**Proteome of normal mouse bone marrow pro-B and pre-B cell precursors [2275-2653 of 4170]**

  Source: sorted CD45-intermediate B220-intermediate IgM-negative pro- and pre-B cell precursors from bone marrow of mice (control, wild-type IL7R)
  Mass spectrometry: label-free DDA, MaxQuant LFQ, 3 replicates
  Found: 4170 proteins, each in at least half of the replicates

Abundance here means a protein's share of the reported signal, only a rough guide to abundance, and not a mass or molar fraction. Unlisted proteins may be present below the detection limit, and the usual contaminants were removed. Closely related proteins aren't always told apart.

rank	gene	protein_name	share (ppm)
2275	Cep170	Centrosomal protein of 170 kDa	36
2276	Tbcc	Tubulin-specific chaperone C	36
2277	Ap1g2	AP-1 complex subunit gamma-like 2	36
2278	Rala	Ras-related protein Ral-A	36
2279	Exosc4	Exosome complex component RRP41	36
2280	Ddx27	Probable ATP-dependent RNA helicase DDX27	36
2281	Pgrmc1	Membrane-associated progesterone receptor component 1	36
2282	Ppp2r5c	Serine/threonine-protein phosphatase 2A 56 kDa regulatory subunit gamma isoform	36
2283	Uhrf2	E3 ubiquitin-protein ligase UHRF2	36
2284	Map2k1	Dual specificity mitogen-activated protein kinase kinase 1	35
2285	Grk6	G protein-coupled receptor kinase 6	35
2286	Mydgf	Myeloid-derived growth factor	35
2287	Ccdc25	Coiled-coil domain-containing protein 25	35
2288	Atp6v0d1	V-type proton ATPase subunit d 1	35
2289	Ddx56	Probable ATP-dependent RNA helicase DDX56	35
2290	Ndufb11	NADH dehydrogenase [ubiquinone] 1 beta subcomplex subunit 11, mitochondrial	35
2291	Hmbs	Porphobilinogen deaminase	35
2292	Noc4l	Nucleolar complex protein 4 homolog	35
2293	Hypk	Huntingtin-interacting protein K	35
2294	Ctsz	Cathepsin Z	35
2295	Sh3glb1	Endophilin-B1	35
2296	Capns1	Calpain small subunit 1	35
2297	Ubash3a	Ubiquitin-associated and SH3 domain-containing protein A	35
2298	Colgalt1	Procollagen galactosyltransferase 1	35
2299	Thumpd3	tRNA (guanine(6)-N(2))-methyltransferase THUMP3	35
2300	P10404	MLV-related proviral Env polyprotein	35
2301	Nelfcd	Negative elongation factor D	35
2302	Hmg20a	High mobility group protein 20A	35
2303	Htra2	Serine protease HTRA2, mitochondrial	35
2304	Wdr75	WD repeat-containing protein 75	35
2305	Sec23a	Protein transport protein Sec23A	35
2306	Snx9	Sorting nexin-9	35
2307	Phf14	PHD finger protein 14	35
2308	Dera	Deoxyribose-phosphate aldolase	35
2309	Morf4l1	Mortality factor 4-like protein 1	35
2310	Isg20l2	Interferon-stimulated 20 kDa exonuclease-like 2	35
2311	Xrn1	5'-3' exoribonuclease 1	35
2312	Topbp1	DNA topoisomerase 2-binding protein 1	35
2313	Mrpl11	Large ribosomal subunit protein uL11m	35
2314	Larp4b	La-related protein 4B	35
2315	Ddx24	ATP-dependent RNA helicase DDX24	35
2316	Ap2s1	AP-2 complex subunit sigma	34
2317	Cnot8	CCR4-NOT transcription complex subunit 8	34
2318	Rpl7l1	Large ribosomal subunit protein uL30-like 1	34
2319	Mix23	Protein MIX23	34
2320	Smc6	Structural maintenance of chromosomes protein 6	34
2321	Rufy1	RUN and FYVE domain-containing protein 1	34
2322	Rbm5	RNA-binding protein 5	34
2323	Bid	BH3-interacting domain death agonist	34
2324	Bpnt1	3'(2'),5'-bisphosphate nucleotidase 1	34
2325	Slk	STE20-like serine/threonine-protein kinase	34
2326	Cd81	CD81 antigen	34
2327	Ccnk	Cyclin-K	34
2328	Sars2	Serine--tRNA ligase, mitochondrial	34
2329	Fanci	Fanconi anemia group I protein homolog	34
2330	Ndc1	Nucleoporin NDC1	34
2331	Dctn3	Dynactin subunit 3	34
2332	Cd44	CD44 antigen	34
2333	Mgst1	Microsomal glutathione S-transferase 1	34
2334	Ppp1r21	Protein phosphatase 1 regulatory subunit 21	34
2335	Itsn2	Intersectin-2	34
2336	Mtmr3	Phosphatidylinositol-3,5-bisphosphate 3-phosphatase MTMR3	34
2337	Ints15	Integrator complex subunit 15	34
2338	Emc2	ER membrane protein complex subunit 2	34
2339	Spag7	Sperm-associated antigen 7	34
2340	Gpkow	G-patch domain and KOW motifs-containing protein	34
2341	Tdp1	Tyrosyl-DNA phosphodiesterase 1	33
2342	Trmt1l	tRNA (guanine(27)-N(2))-dimethyltransferase	33
2343	Q9D937	Uncharacterized protein C11orf98 homolog	33
2344	Srpk1	SRSF protein kinase 1	33
2345	Exosc9	Exosome complex component RRP45	33
2346	Vwa8	von Willebrand factor A domain-containing protein 8	33
2347	Mrps31	Small ribosomal subunit protein mS31	33
2348	Gmip	GEM-interacting protein	33
2349	Vamp3	Vesicle-associated membrane protein 3	33
2350	Stx5	Syntaxin-5	33
2351	Isoc2a	Isochorismatase domain-containing protein 2A	33
2352	Hgs	Hepatocyte growth factor-regulated tyrosine kinase substrate	33
2353	Ythdf1	YTH domain-containing family protein 1	33
2354	Commd3	COMM domain-containing protein 3	33
2355	Gabpb1	GA-binding protein subunit beta-1	33
2356	Dap3	Small ribosomal subunit protein mS29	33
2357	Gtf2e2	General transcription factor IIE subunit 2	33
2358	Gins4	DNA replication complex GINS protein SLD5	33
2359	Las1l	Ribosomal biogenesis protein LAS1L	33
2360	Nln	Neurolysin, mitochondrial	33
2361	Mrpl15	Large ribosomal subunit protein uL15m	33
2362	Ppp1r2	Protein phosphatase inhibitor 2	33
2363	Lrch1	Leucine-rich repeat and calponin homology domain-containing protein 1	33
2364	Paxbp1	PAX3- and PAX7-binding protein 1	33
2365	Nudcd2	NudC domain-containing protein 2	33
2366	Fnta	Protein farnesyltransferase/geranylgeranyltransferase type-1 subunit alpha	33
2367	Qrich1	Transcriptional regulator QRICH1	33
2368	Sel1l	Protein sel-1 homolog 1	32
2369	Rb1	Retinoblastoma-associated protein	32
2370	Nudcd3	NudC domain-containing protein 3	32
2371	Kif21b	Kinesin-like protein KIF21B	32
2372	Cnpy4	Protein canopy homolog 4	32
2373	Psmg2	Proteasome assembly chaperone 2	32
2374	Fam162a	Protein FAM162A	32
2375	Def6	Differentially expressed in FDCP 6	32
2376	Tax1bp1	Tax1-binding protein 1 homolog	32
2377	Smad2	Mothers against decapentaplegic homolog 2	32
2378	Mrpl46	Large ribosomal subunit protein mL46	32
2379	Lamp2	Lysosome-associated membrane glycoprotein 2	32
2380	Traf3ip3	TRAF3-interacting JNK-activating modulator	32
2381	Ints5	Integrator complex subunit 5	32
2382	Dbt	Lipoamide acyltransferase component of branched-chain alpha-keto acid dehydrogenase complex, mitochondrial	32
2383	Hspa4l	Heat shock 70 kDa protein 4L	32
2384	Rrp9	U3 small nucleolar RNA-interacting protein 2	32
2385	Ints14	Integrator complex subunit 14	32
2386	Pus10	tRNA pseudouridine synthase Pus10	32
2387	Vapb	Vesicle-associated membrane protein-associated protein B	32
2388	Ubxn4	UBX domain-containing protein 4	32
2389	Psmf1	Proteasome inhibitor PI31 subunit	32
2390	Tbl1xr1	F-box-like/WD repeat-containing protein TBL1XR1	32
2391	Osbpl9	Oxysterol-binding protein-related protein 9	32
2392	Abi3	ABI gene family member 3	32
2393	Gng2	Guanine nucleotide-binding protein G(I)/G(S)/G(O) subunit gamma-2	32
2394	Dcaf13	DDB1- and CUL4-associated factor 13	32
2395	Ppp4r1	Serine/threonine-protein phosphatase 4 regulatory subunit 1	32
2396	Fdps	Farnesyl pyrophosphate synthase	32
2397	Znf512	Zinc finger protein 512	32
2398	Emc7	Endoplasmic reticulum membrane protein complex subunit 7	32
2399	Unc119b	Protein unc-119 homolog B	31
2400	Mrps22	Small ribosomal subunit protein mS22	31
2401	Rad51	DNA repair protein RAD51 homolog 1	31
2402	Naa25	N-alpha-acetyltransferase 25, NatB auxiliary subunit	31
2403	Eny2	Transcription and mRNA export factor ENY2	31
2404	Nfya	Nuclear transcription factor Y subunit alpha	31
2405	Eif2b1	Translation initiation factor eIF2B subunit alpha	31
2406	Gimap4	GTPase IMAP family member 4	31
2407	Ptp4a2	Protein tyrosine phosphatase type IVA 2	31
2408	Anapc4	Anaphase-promoting complex subunit 4	31
2409	Gabpb2	GA-binding protein subunit beta-2	31
2410	Ranbp9	Ran-binding protein 9	31
2411	Wdr6	tRNA (34-2'-O)-methyltransferase regulator WDR6	31
2412	Rpe	Ribulose-phosphate 3-epimerase	31
2413	Cdk4	Cyclin-dependent kinase 4	31
2414	Eea1	Early endosome antigen 1	31
2415	Nifk	MKI67 FHA domain-interacting nucleolar phosphoprotein	31
2416	Ppm1b	Protein phosphatase 1B	31
2417	Thap11	THAP domain-containing protein 11	31
2418	Mob4	MOB-like protein phocein	31
2419	Snx27	Sorting nexin-27	31
2420	Pih1d1	PIH1 domain-containing protein 1	31
2421	Sptlc1	Serine palmitoyltransferase 1	31
2422	Acy1	Aminoacylase-1	31
2423	Pccb	Propionyl-CoA carboxylase beta chain, mitochondrial	31
2424	Ctc1	CST complex subunit CTC1	31
2425	Sap130	Histone deacetylase complex subunit SAP130	31
2426	Lef1	Lymphoid enhancer-binding factor 1	31
2427	Asf1b	Histone chaperone ASF1B	31
2428	Cops7a	COP9 signalosome complex subunit 7a	31
2429	Fam114a2	Protein FAM114A2	31
2430	Wrnip1	ATPase WRNIP1	31
2431	Ndufa3	NADH dehydrogenase [ubiquinone] 1 alpha subcomplex subunit 3	31
2432	Rheb	GTP-binding protein Rheb	31
2433	Cops7b	COP9 signalosome complex subunit 7b	31
2434	Krr1	KRR1 small subunit processome component homolog	31
2435	Rab3gap1	Rab3 GTPase-activating protein catalytic subunit	31
2436	Tsc22d4	TSC22 domain family protein 4	31
2437	Psph	Phosphoserine phosphatase	30
2438	Psmd10	26S proteasome non-ATPase regulatory subunit 10	30
2439	Smc5	Structural maintenance of chromosomes protein 5	30
2440	Champ1	Chromosome alignment-maintaining phosphoprotein 1	30
2441	Hbs1l	HBS1-like protein	30
2442	Wbp2	WW domain-binding protein 2	30
2443	Gins3	DNA replication complex GINS protein PSF3	30
2444	Elf2	ETS-related transcription factor Elf-2	30
2445	Arfgap1	ADP-ribosylation factor GTPase-activating protein 1	30
2446	Slamf6	SLAM family member 6	30
2447	Spag9	C-Jun-amino-terminal kinase-interacting protein 4	30
2448	Sacs	Sacsin	30
2449	Paip1	Polyadenylate-binding protein-interacting protein 1	30
2450	Gmeb2	Glucocorticoid modulatory element-binding protein 2	30
2451	Bak1	Bcl-2 homologous antagonist/killer	30
2452	Polr2i	DNA-directed RNA polymerase II subunit RPB9	30
2453	Ubl7	Ubiquitin-like protein 7	30
2454	Vps13a	Intermembrane lipid transfer protein VPS13A	30
2455	Irf2bp1	Interferon regulatory factor 2-binding protein 1	30
2456	Mrpl39	Large ribosomal subunit protein mL39	30
2457	Clpp	ATP-dependent Clp protease proteolytic subunit, mitochondrial	30
2458	Dgkz	Diacylglycerol kinase zeta	30
2459	Mrps30	Large ribosomal subunit protein mL65	30
2460	Prcp	Lysosomal Pro-X carboxypeptidase	30
2461	Idi1	Isopentenyl-diphosphate Delta-isomerase 1	30
2462	Smap	Small acidic protein	30
2463	Ddx31	ATP-dependent DNA helicase DDX31	30
2464	Itgb2	Integrin beta-2	30
2465	Ctsd	Cathepsin D	30
2466	Cnot10	CCR4-NOT transcription complex subunit 10	30
2467	Cd19	B-lymphocyte antigen CD19	30
2468	Eif4ebp2	Eukaryotic translation initiation factor 4E-binding protein 2	30
2469	Erlin2	Erlin-2	30
2470	Bcl2l1	Bcl-2-like protein 1	30
2471	Gtf2e1	General transcription factor IIE subunit 1	30
2472	Nipsnap3b	Protein NipSnap homolog 3B	30
2473	Arfgef1	Brefeldin A-inhibited guanine nucleotide-exchange protein 1	30
2474	Taf10	Transcription initiation factor TFIID subunit 10	29
2475	Wdr70	WD repeat-containing protein 70	29
2476	Nop10	H/ACA ribonucleoprotein complex subunit 3	29
2477	Tfeb	Transcription factor EB	29
2478	Smarcad1	SWI/SNF-related matrix-associated actin-dependent regulator of chromatin subfamily A containing DEAD/H box 1	29
2479	Surf4	Surfeit locus protein 4	29
2480	Fnbp4	Formin-binding protein 4	29
2481	Q3TQI7	Splicing factor C9orf78 homolog	29
2482	Nif3l1	NIF3-like protein 1	29
2483	Anapc2	Anaphase-promoting complex subunit 2	29
2484	Hsdl2	Hydroxysteroid dehydrogenase-like protein 2	29
2485	Pxn	Paxillin	29
2486	Rab4b	Ras-related protein Rab-4B	29
2487	Ptgr2	Prostaglandin reductase 2	29
2488	Ciao2b	Cytosolic iron-sulfur assembly component 2B	29
2489	Pcif1	mRNA (2'-O-methyladenosine-N(6)-)-methyltransferase	29
2490	Znf592	Zinc finger protein 592	29
2491	Usp3	Ubiquitin carboxyl-terminal hydrolase 3	29
2492	Surf6	Surfeit locus protein 6	29
2493	Hccs	Holocytochrome c-type synthase	29
2494	Derpc	Decreased expression in renal and prostate cancer protein	29
2495	Pcid2	PCI domain-containing protein 2	29
2496	Cmas	N-acylneuraminate cytidylyltransferase	29
2497	Ncaph2	Condensin-2 complex subunit H2	29
2498	Aspscr1	Tether containing UBX domain for GLUT4	29
2499	Nptn	Neuroplastin	29
2500	Ppig	Peptidyl-prolyl cis-trans isomerase G	29
2501	Csrp2	Cysteine and glycine-rich protein 2	29
2502	Cuta	Protein CutA	29
2503	Armc8	Armadillo repeat-containing protein 8	29
2504	Lamtor3	Ragulator complex protein LAMTOR3	29
2505	Ipo4	Importin-4	29
2506	Mrps35	Small ribosomal subunit protein mS35	29
2507	Mtss1	Protein MTSS 1	29
2508	Pdxk	Pyridoxal kinase	28
2509	Pigs	GPI-anchor transamidase component PIGS	28
2510	Gmpr2	GMP reductase 2	28
2511	Cmpk2	UMP-CMP kinase 2, mitochondrial	28
2512	Arf5	ADP-ribosylation factor 5	28
2513	Hddc2	5'-deoxynucleotidase HDDC2	28
2514	Rfx1	MHC class II regulatory factor RFX1	28
2515	Mmut	Methylmalonyl-CoA mutase, mitochondrial	28
2516	Tbc1d1	TBC1 domain family member 1	28
2517	Nhlrc2	NHL repeat-containing protein 2	28
2518	Nt5dc1	5'-nucleotidase domain-containing protein 1	28
2519	Parg	Poly(ADP-ribose) glycohydrolase	28
2520	Ndufb1	NADH dehydrogenase [ubiquinone] 1 beta subcomplex subunit 1	28
2521	Prex1	Phosphatidylinositol 3,4,5-trisphosphate-dependent Rac exchanger 1 protein	28
2522	Kifc1	Kinesin-like protein KIFC1	28
2523	Snx30	Sorting nexin-30	28
2524	Psmb5	Proteasome subunit beta type-5	28
2525	Capn2	Calpain-2 catalytic subunit	28
2526	Comt	Catechol O-methyltransferase	28
2527	Sec62	Translocation protein SEC62	28
2528	Pik3r4	Phosphoinositide 3-kinase regulatory subunit 4	28
2529	Brox	BRO1 domain-containing protein BROX	28
2530	Zmym2	Zinc finger MYM-type protein 2	28
2531	Synrg	Synergin gamma	28
2532	Ddx20	Probable ATP-dependent RNA helicase DDX20	28
2533	Smarcal1	SWI/SNF-related matrix-associated actin-dependent regulator of chromatin subfamily A-like protein 1	28
2534	Rab5b	Ras-related protein Rab-5B	28
2535	Nufip2	FMR1-interacting protein NUFIP2	28
2536	Mrpl2	Large ribosomal subunit protein uL2m	28
2537	Brk1	Protein BRICK1	28
2538	Bysl	Bystin	28
2539	Sugp1	SURP and G-patch domain-containing protein 1	28
2540	Lancl1	Glutathione S-transferase LANCL1	28
2541	Toe1	Target of EGR1 protein 1	28
2542	Bud23	18S rRNA (guanine-N(7))-methyltransferase	27
2543	Nob1	RNA-binding protein NOB1	27
2544	Ttpal	Alpha-tocopherol transfer protein-like	27
2545	Kntc1	Kinetochore-associated protein 1	27
2546	Ptpn18	Tyrosine-protein phosphatase non-receptor type 18	27
2547	Nsd1	Histone-lysine N-methyltransferase, H3 lysine-36 specific	27
2548	Rrp1	Ribosomal RNA processing protein 1 homolog A	27
2549	Nubp1	Cytosolic Fe-S cluster assembly factor NUBP1	27
2550	Dnajc3	DnaJ homolog subfamily C member 3	27
2551	Cnot11	CCR4-NOT transcription complex subunit 11	27
2552	Ndufs7	NADH dehydrogenase [ubiquinone] iron-sulfur protein 7, mitochondrial	27
2553	Nisch	Nischarin	27
2554	Tnfaip8	Tumor necrosis factor alpha-induced protein 8	27
2555	Tox4	TOX high mobility group box family member 4	27
2556	Rcn2	Reticulocalbin-2	27
2557	Prkaa1	5'-AMP-activated protein kinase catalytic subunit alpha-1	27
2558	Nudt16	U8 snoRNA-decapping enzyme	27
2559	Cd48	CD48 antigen	27
2560	Stub1	E3 ubiquitin-protein ligase CHIP	27
2561	Gramd4	GRAM domain-containing protein 4	27
2562	Mtx2	Metaxin-2	27
2563	Mrps23	Small ribosomal subunit protein mS23	27
2564	Cmss1	Protein CMSS1	27
2565	Kat7	Histone acetyltransferase KAT7	27
2566	Prmt3	Protein arginine N-methyltransferase 3	27
2567	Ngly1	Peptide-N(4)-(N-acetyl-beta-glucosaminyl)asparagine amidase	27
2568	Col1a2	Collagen alpha-2(I) chain	27
2569	Ufl1	E3 UFM1-protein ligase 1	27
2570	Tubgcp2	Gamma-tubulin complex component 2	27
2571	Dynlt1	Dynein light chain Tctex-type 1	27
2572	Mrps9	Small ribosomal subunit protein uS9m	27
2573	Nck1	SH2/SH3 adapter protein Nck1	27
2574	Polr2j	DNA-directed RNA polymerase II subunit RPB11	27
2575	Taok3	Serine/threonine-protein kinase TAO3	27
2576	Sh3gl1	Endophilin-A2	27
2577	Slc7a5	Large neutral amino acids transporter small subunit 1	27
2578	Q6PIU9	Uncharacterized protein FLJ45252 homolog	27
2579	Ap1s1	AP-1 complex subunit sigma-1A	27
2580	Urb1	Nucleolar pre-ribosomal-associated protein 1	27
2581	Gne	Bifunctional UDP-N-acetylglucosamine 2-epimerase/N-acetylmannosamine kinase	27
2582	Sgpl1	Sphingosine-1-phosphate lyase 1	27
2583	Tpm1	Tropomyosin alpha-1 chain	27
2584	Ccdc50	Coiled-coil domain-containing protein 50	27
2585	Snip1	Smad nuclear-interacting protein 1	27
2586	Hdac8	Histone deacetylase 8	27
2587	Ppm1f	Protein phosphatase 1F	27
2588	S100a11	Protein S100-A11	27
2589	Selenbp1/Selenbp2	Methanethiol oxidase	27
2590	Rbm7	RNA-binding protein 7	27
2591	Preb	Guanine nucleotide-exchange factor SEC12	27
2592	Anapc5	Anaphase-promoting complex subunit 5	26
2593	Rab3gap2	Rab3 GTPase-activating protein non-catalytic subunit	26
2594	Ripk1	Receptor-interacting serine/threonine-protein kinase 1	26
2595	Maea	E3 ubiquitin-protein transferase MAEA	26
2596	Pmf1	Polyamine-modulated factor 1	26
2597	Poldip2	Polymerase delta-interacting protein 2	26
2598	Cnn2	Calponin-2	26
2599	Kti12	Protein KTI12 homolog	26
2600	Vps25	Vacuolar protein-sorting-associated protein 25	26
2601	Golga3	Golgin subfamily A member 3	26
2602	Top3b	DNA topoisomerase 3-beta-1	26
2603	Nucb2	Nucleobindin-2	26
2604	Fam76b	Protein FAM76B	26
2605	Ube2j1	Ubiquitin-conjugating enzyme E2 J1	26
2606	Usf1	Upstream stimulatory factor 1	26
2607	Nfyc	Nuclear transcription factor Y subunit gamma	26
2608	Czib	CXXC motif containing zinc binding protein	26
2609	Wdr74	WD repeat-containing protein 74	26
2610	Ric8a	Chaperone Ric-8A	26
2611	Dpp9	Dipeptidyl peptidase 9	26
2612	Pdcl3	Phosducin-like protein 3	26
2613	Hdac7	Histone deacetylase 7	26
2614	Slc12a6	Solute carrier family 12 member 6	26
2615	Erbin	Erbin	26
2616	Fam136a	Protein FAM136A	26
2617	Rab9a	Ras-related protein Rab-9A	26
2618	Nr3c1	Glucocorticoid receptor	26
2619	Palm	Paralemmin-1	26
2620	Thyn1	Thymocyte nuclear protein 1	26
2621	Taf5	Transcription initiation factor TFIID subunit 5	26
2622	Dbr1	Lariat debranching enzyme	26
2623	Dtx3l	E3 ubiquitin-protein ligase DTX3L	26
2624	Trappc3	Trafficking protein particle complex subunit 3	26
2625	Acap2	Arf-GAP with coiled-coil, ANK repeat and PH domain-containing protein 2	26
2626	Taco1	Translational activator of cytochrome c oxidase 1	25
2627	Gmppb	Mannose-1-phosphate guanylyltransferase catalytic subunit beta	25
2628	Gigyf2	GRB10-interacting GYF protein 2	25
2629	Cpsf4	Cleavage and polyadenylation specificity factor subunit 4	25
2630	Rrp7a	Ribosomal RNA-processing protein 7 homolog A	25
2631	Cdk19	Cyclin-dependent kinase 19	25
2632	Gsk3b	Glycogen synthase kinase-3 beta	25
2633	Dcun1d5	DCN1-like protein 5	25
2634	Rhot2	Mitochondrial Rho GTPase 2	25
2635	Clptm1	Putative lipid scramblase CLPTM1	25
2636	Pik3c3	Phosphatidylinositol 3-kinase catalytic subunit type 3	25
2637	Kdm2a	Lysine-specific demethylase 2A	25
2638	Hectd3	E3 ubiquitin-protein ligase HECTD3	25
2639	Nr2c2	Nuclear receptor subfamily 2 group C member 2	25
2640	Xpot	Exportin-T	25
2641	Polr2d	DNA-directed RNA polymerase II subunit RPB4	25
2642	Ddx50	ATP-dependent RNA helicase DDX50	25
2643	Asl	Argininosuccinate lyase	25
2644	Pdxdc1	Pyridoxal-dependent decarboxylase domain-containing protein 1	25
2645	Endod1	Endonuclease domain-containing 1 protein	25
2646	Glrx5	Glutaredoxin-related protein 5, mitochondrial	25
2647	Tcf12	Transcription factor 12	25
2648	Tmem214	Transmembrane protein 214	25
2649	Gtf3c5	General transcription factor 3C polypeptide 5	25
2650	Steap3	Metalloreductase STEAP3	25
2651	Rragc	Ras-related GTP-binding protein C	25
2652	Rad54l2	Helicase ARIP4	25
2653	Lemd3	Inner nuclear membrane protein Man1	25